TMOD1 (Tropomodulin 1) in Felis catus

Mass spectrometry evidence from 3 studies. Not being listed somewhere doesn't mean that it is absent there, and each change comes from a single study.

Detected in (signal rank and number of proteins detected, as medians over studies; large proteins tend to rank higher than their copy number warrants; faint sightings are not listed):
- heart | no. 200 of 530 (1 study)
- skeletal muscle | no. 460 of 2100 (1 study)
- brain | no. 880 of 1300 (1 study)